ZP3 – Zona pellucida sperm-binding protein 3 in Bos taurus [P48830]

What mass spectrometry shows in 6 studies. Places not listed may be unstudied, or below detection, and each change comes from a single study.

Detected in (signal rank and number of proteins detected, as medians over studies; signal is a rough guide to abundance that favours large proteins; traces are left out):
oocytes | no. 10 of 700 (2 studies, 2 to 17)
blastocyst | no. 19 of 2200 (2 studies, 9 to 29)
4-6 cell embryo | no. 21 of 1600 (1 study)
8-12 cell embryo | no. 29 of 1600 (1 study)
embryo | no. 33 of 1700 (1 study)

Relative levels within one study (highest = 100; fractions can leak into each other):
ovarian cortex decellularized extracellular matrix 100

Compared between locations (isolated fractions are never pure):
Bos taurus decellularized extracellular matrix; ovarian cortex vs ovarian medulla: quantified only in cortex (n=10)